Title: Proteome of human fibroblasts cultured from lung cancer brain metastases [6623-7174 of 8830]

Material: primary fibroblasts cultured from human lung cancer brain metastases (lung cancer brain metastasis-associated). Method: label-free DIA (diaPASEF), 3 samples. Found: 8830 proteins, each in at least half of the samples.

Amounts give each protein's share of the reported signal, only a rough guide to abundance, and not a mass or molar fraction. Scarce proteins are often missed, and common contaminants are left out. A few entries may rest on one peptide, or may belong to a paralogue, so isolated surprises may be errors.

gene,share (ppm)
POLG,7.9
SMIM7,7.9
WNT2B,7.9
CDC42EP5,7.9
MAST3,7.9
USP32,7.9
GYG2,7.9
CBX8,7.9
TNFRSF1A,7.9
AMACR,7.9
DCDC2,7.9
PID1,7.9
BANP,7.9
MTMR8,7.9
BTRC,7.9
HDAC4,7.9
DESI1,7.9
DDX59,7.9
VARS2,7.9
ACSL5,7.9
NMRAL1,7.9
RPS6KC1,7.9
MRPL51,7.9
SFSWAP,7.9
MBD3,7.8
TNK2,7.8
CCBE1,7.8
ASB6,7.8
WAPL,7.8
SCAPER,7.8
MRPL18,7.8
ARHGEF37,7.8
SECISBP2L,7.8
SMCR8,7.8
COX6A1,7.8
XYLT2,7.8
HOOK1,7.8
CCSER2,7.8
VAMP4,7.8
DHX35,7.8
PIK3CD,7.8
PLCD4,7.8
RHBDD1,7.8
RLIG1,7.7
CKMT1A,7.7
PRMT2,7.7
MX1,7.7
ABRAXAS1,7.7
HMG20A,7.7
TRIT1,7.7
SPATA2L,7.7
RFX1,7.7
UBXN2B,7.7
PNPLA4,7.7
BTBD2,7.7
GNG11,7.7
NME4,7.7
TNNI3K,7.7
PRKCE,7.7
DCAF16,7.7
ZBTB7A,7.7
PIP5KL1,7.7
ERCC1,7.7
PRC1,7.7
SPTY2D1,7.7
GEMIN8,7.7
KDM5C,7.7
DIS3L,7.7
MED18,7.7
MAP3K6,7.7
PPP1R3F,7.7
TCEA3,7.7
DOP1B,7.7
POLG2,7.6
SEMA3C,7.6
ITGB1BP1,7.6
RNF7,7.6
PDSS2,7.6
SIKE1,7.6
NOP53,7.6
TASOR,7.6
PHC2,7.6
CRACR2A,7.6
GLE1,7.6
CDK12,7.6
RNF2,7.6
PHLDA2,7.6
TRIM27,7.6
SMG7,7.6
POLD1,7.6
NHS,7.6
KDM2A,7.6
GNG7,7.6
ERAL1,7.6
WASF3,7.6
C5orf24,7.6
HACD1,7.6
TPST1,7.5
DNAL1,7.5
TMEM167B,7.5
GBP4,7.5
MTNAP1,7.5
CYP26B1,7.5
DPH6,7.5
INHBA,7.5
MAGI2,7.5
LRWD1,7.5
TLR4,7.5
SLC22A4,7.5
CD200,7.5
RBP1,7.5
FAM3A,7.5
OMA1,7.5
USF1,7.5
ZIC2,7.5
CCDC170,7.5
NAPB,7.5
LY75,7.5
TANGO6,7.4
SENP8,7.4
NABP2,7.4
P2RX7,7.4
NSMCE3,7.4
GPR155,7.4
RNF113A,7.4
RPP14,7.4
MVB12B,7.4
NCAPH,7.4
ARHGAP39,7.4
PPP2R2D,7.4
NDST2,7.4
GTPBP2,7.4
DOCK4,7.4
ATF6B,7.4
MED30,7.4
RING1,7.4
CP,7.3
TMEM127,7.3
TRPT1,7.3
SLC25A26,7.3
ZEB1,7.3
PAK6,7.3
CEP290,7.3
MPV17L2,7.3
NLGN2,7.3
SLC40A1,7.3
PEX12,7.3
ZNF791,7.3
NFIB,7.3
TLCD1,7.3
CLEC2B,7.3
ERCC5,7.3
EPHB2,7.3
CAMSAP1,7.3
NDFIP2,7.3
R3HDM2,7.3
PIEZO2,7.3
SMUG1,7.3
MBP,7.3
ZMYND8,7.3
CEP68,7.3
UBE2J2,7.2
ENGASE,7.2
ACAP3,7.2
NACC2,7.2
KIN,7.2
SURF2,7.2
KAZN,7.2
LIX1L,7.2
TDP2,7.2
MED19,7.2
KDM6A,7.2
C2orf76,7.2
DOP1A,7.2
HACE1,7.2
ELMO1,7.2
LIAT1,7.2
LRIG1,7.2
ZBTB12,7.2
NSUN5,7.2
ABL2,7.2
SMG5,7.2
FURIN,7.2
ZFAND5,7.2
CBR4,7.2
MORF4L2,7.2
C1orf52,7.2
TTI1,7.2
RPF1,7.2
HEPH,7.2
BTN3A1,7.2
ASPA,7.2
RNASEH2A,7.2
HERPUD2,7.2
CYFIP2,7.1
FNBP4,7.1
VEZF1,7.1
ASB8,7.1
ZHX3,7.1
ANKRD30B,7.1
SCG2,7.1
PYGO2,7.1
METTL15,7.1
BBX,7.1
ZGPAT,7.1
FRRS1,7.1
WRAP53,7.1
MAGI1,7.1
PCDHGA4,7.1
KLHL5,7.1
C1orf174,7.1
YEATS4,7.1
PRMT7,7.1
TCEAL9,7.1
RIC8B,7.1
TRIM13,7.1
KIAA0930,7.1
VGLL3,7.1
LMO4,7.1
WNK3,7.1
CCNT1,7.1
THEM4,7.1
MEGF8,7.1
FAM219B,7.1
JPH2,7.1
SLC35F5,7
DNAJC14,7
ANGEL2,7
CACHD1,7
BPI,7
RNGTT,7
METTL2B,7
PET100,7
RAB3IP,7
SMAD5,7
NMNAT3,7
NLRP2,7
PCNX3,7
ITGBL1,7
SSC5D,7
CTH,7
PHF10,7
WDTC1,7
C4orf33,7
AMOTL2,7
NAA16,7
MYO15B,7
TCP11L2,7
BACE1,7
ZNF512B,7
ZSCAN18,6.9
FAM210A,6.9
PIBF1,6.9
POLR2F,6.9
GXYLT1,6.9
NUP42,6.9
TMEM161B,6.9
GPRC5B,6.9
NVL,6.9
PLAU,6.9
HAUS4,6.9
PLXNC1,6.9
AGBL2,6.9
HACD4,6.9
TDRKH,6.9
SLC9B2,6.9
GJC1,6.9
METTL5,6.9
ERF,6.9
TAPBPL,6.9
APBB1IP,6.9
COQ7,6.9
IVNS1ABP,6.9
B4GALT7,6.9
MAP2K5,6.9
TMEM26,6.9
UBE2J1,6.9
ABHD17A,6.8
TENT5A,6.8
DNAH11,6.8
CBX6,6.8
ILRUN,6.8
TADA1,6.8
KIAA1143,6.8
MFAP3,6.8
HMCES,6.8
IGF2BP1,6.8
ITGA10,6.8
CLK3,6.8
RPP25L,6.8
FAM107B,6.8
XYLT1,6.8
PHRF1,6.8
IFT172,6.8
TRIM63,6.8
ALG13,6.7
CDKN1A,6.7
CHST3,6.7
KNL1,6.7
SLC25A42,6.7
TRIM11,6.7
KMT2A,6.7
NKAP,6.7
CCDC71L,6.7
HECA,6.7
ZC4H2,6.7
CRISPLD1,6.7
TMEM138,6.7
SLC5A5,6.7
ARRDC1,6.7
POLR3B,6.7
PDCD2,6.7
MRTFA,6.7
FBXO28,6.7
SDK2,6.7
CAPS,6.7
COX11,6.7
ETNK1,6.7
SMOC1,6.7
PLEKHG2,6.7
KYAT1,6.7
CHD8,6.7
TMPPE,6.7
TRMU,6.7
PDCD2L,6.6
PSMG4,6.6
HAUS5,6.6
UNC5B,6.6
TOR2A,6.6
C2CD2L,6.6
TBC1D25,6.6
CIBAR1,6.6
DPH2,6.6
COA4,6.6
LRATD2,6.6
COMTD1,6.6
POLI,6.6
PLEKHA4,6.6
TMCO3,6.6
ZFC3H1,6.6
PISD,6.6
MCL1,6.6
DMD,6.6
CERS1,6.6
MTFMT,6.6
RHBDD3,6.6
AKAP17A,6.6
THAP11,6.6
SNX16,6.6
C2orf49,6.5
ZNF318,6.5
MTBP,6.5
HEATR4,6.5
ENPP6,6.5
PIK3CG,6.5
F8,6.5
SPOCK1,6.5
ENTPD5,6.5
VRK2,6.5
RAMP1,6.5
FBXL15,6.5
GXYLT2,6.5
HPS1,6.5
AFAP1L2,6.5
ALG6,6.5
CUX2,6.5
DNAH5,6.5
IL34,6.5
RGN,6.5
BRD1,6.5
TMTC1,6.5
RCOR3,6.4
ARID4A,6.4
IFT88,6.4
MTFR1,6.4
SYPL2,6.4
DGKH,6.4
PHF6,6.4
ATXN1,6.4
ELAC1,6.4
TMEM161A,6.4
WAC,6.4
MTO1,6.4
PPM1K,6.4
NBPF8/NBPF12,6.4
MYO9A,6.4
TUT4,6.4
MIB2,6.4
NAV3,6.4
ZNF655,6.4
STK32C,6.4
POLR3A,6.4
ACTMAP,6.4
TMEM106C,6.4
KDM4B,6.4
SLC35C2,6.4
CDK5RAP1,6.4
LIAS,6.4
SNIP1,6.4
MTRF1L,6.4
KBTBD11,6.4
HYKK,6.4
KATNIP,6.4
ISG20L2,6.4
SMC2,6.3
RACGAP1,6.3
IFNAR1,6.3
MED24,6.3
POSTN,6.3
LOXL1,6.3
RANBP3L,6.3
NATD1,6.3
MAP4K2,6.3
MZT1,6.3
GCA,6.3
PORCN,6.3
HSBP1,6.3
USP30,6.3
TRPM7,6.3
FEM1B,6.3
SMARCAD1,6.3
FOXK2,6.3
ADAM22,6.3
KLHL41,6.3
TSPAN5,6.3
NTAQ1,6.3
FBXO42,6.3
BMI1,6.3
ITPR1,6.3
RILP,6.3
ZNF800,6.3
EBF3,6.3
FBXL2,6.3
ZWILCH,6.2
GBP3,6.2
JMJD7,6.2
WDR73,6.2
GARRE1,6.2
PPP4R3B,6.2
MUSTN1,6.2
APOL1,6.2
NLRP6,6.2
MAX,6.2
NUDT15,6.2
PSME3IP1,6.2
FKRP,6.2
COX17,6.2
NCAPG2,6.2
CABLES1,6.2
SENP2,6.2
LIN9,6.2
FBXO6,6.2
TASP1,6.2
CCRL2,6.2
KLHL11,6.2
PBX1,6.2
SLC25A15,6.2
PMS1,6.2
NSMCE2,6.2
ASB9,6.2
ALKBH6,6.2
CEP63,6.2
NCAPD2,6.2
ZNF121,6.2
AFG1L,6.2
ZNF845,6.2
CRPPA,6.2
CIR1,6.2
MED12L,6.1
KLHL21,6.1
DIXDC1,6.1
LPIN3,6.1
CDC42SE2,6.1
MARS2,6.1
RAPGEF6,6.1
CTDSP1,6.1
JOSD2,6.1
CMKLR1,6.1
TTC3,6.1
NIPA1,6.1
TYSND1,6.1
SEMA4C,6.1
RIN2,6.1
ZNF260,6.1
SLC66A2,6.1
RFXANK,6.1
YJU2B,6.1
LAMA1,6.1
TMEM260,6.1
RRAGA,6.1
C6orf89,6.1
CDC42BPG,6.1
PANK1,6.1
UBR7,6.1
PRR5L,6.1
TAF6L,6
MLKL,6
SMYD2,6
PAN2,6
CLIP4,6
SH3BP2,6
MYO16,6
PRKCH,6
MRTFB,6
RNLS,6
CINP,6
MEN1,6
NIPA2,6
WEE1,6
S100A9,6
ARSG,6
DNAJC25,6
EIF4EBP2,6
VPS9D1,6
SRGN,6
TSR3,6
IMPDH1,6
CRLF1,6
CCDC102A,6
TMEM186,6
EEF1AKMT1,6
SPEN,6
YEATS2,6
COA1,6
HAUS2,6
MKNK2,6
RPUSD2,6
BRD9,6
MAPT,5.9
RAB33A,5.9
NT5C3B,5.9
GTDC1,5.9
RCBTB1,5.9
NAPEPLD,5.9
TM2D3,5.9
ZNF316,5.9
PPM1L,5.9
GPATCH11,5.9
TWSG1,5.9
AZGP1,5.9
GFOD1,5.9
PLXNA2,5.9
AMIGO2,5.9
VGLL4,5.9
CDC26,5.9
ETAA1,5.9
EYA4,5.9
RDH5,5.9
C18orf21,5.9
TRMT61B,5.9
MEF2A,5.9
PTCH1,5.9